Wdr45b – WD repeat domain phosphoinositide-interacting protein 3 in Rattus norvegicus

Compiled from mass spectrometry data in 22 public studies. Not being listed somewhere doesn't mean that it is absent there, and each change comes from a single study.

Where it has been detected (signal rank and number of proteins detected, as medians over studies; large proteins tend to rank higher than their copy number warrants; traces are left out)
* cultured neuronal cells  #1500 of 6300 (1 study)
* hippocampus  #2700 of 8000 (3 studies, 2200 to 3400)
* INS-1E cells  #3200 of 10000 (1 study)
* heart primordium  #2900 of 7200 (1 study)
* heart  #2800 of 6400 (3 studies, 2500 to 4100)
* primitive heart tube  #3000 of 7100 (1 study)
* frontal cortex  #2900 of 6700 (1 study)
* cardiomyocytes  #2800 of 5500 (1 study)
* kidney  #3300 of 7600 (2 studies, 3000 to 3700)
* bone marrow mesenchymal stromal cells  #3400 of 7300 (1 study)
* PC12 cells  #2600 of 3900 (1 study)
* neurointermediate lobe of pituitary  #3700 of 7300 (2 studies, 3200 to 4100)
* NR8383 cells  #3300 of 6000 (1 study)
* right ventricle  #3200 of 5300 (1 study)
* left atrium  #3400 of 5600 (1 study)
* INS-1 cells  #3100 of 4600 (1 study)
* left ventricle  #3400 of 5400 (1 study)
* right atrium  #3500 of 5700 (1 study)
* kidney tubules  #4200 of 5900 (1 study)

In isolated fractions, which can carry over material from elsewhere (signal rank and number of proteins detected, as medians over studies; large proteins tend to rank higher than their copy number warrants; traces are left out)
* cultured neuronal cells, culture medium  #840 of 2900 (1 study)
* INS-1E cells, cytoplasm  #1800 of 6800 (1 study)

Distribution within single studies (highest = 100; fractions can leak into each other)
* fractions of INS-1E cells: cytoplasm 100, whole 41, membranes 10, nucleus 5

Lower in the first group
* Tbx18 transduction vs GFP transduction, in neonatal rat ventricular myocytes in culture: 1.5-fold (n=5)

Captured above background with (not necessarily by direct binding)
* AKAP2 immunoprecipitation vs control IgG, in anti-AKAP2 immunoprecipitations from primary rat cardiac fibroblasts: quantified only in AKAP2 IP (n=3)

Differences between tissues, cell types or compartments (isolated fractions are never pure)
* cytoplasm vs total lysate, in Rattus norvegicus INS-1E cells: 1.7-fold higher (n=3)
* membrane fraction vs total lysate, in Rattus norvegicus INS-1E cells: 5-fold lower (n=3)
* nucleus vs total lysate, in Rattus norvegicus INS-1E cells: 8.4-fold lower (n=3)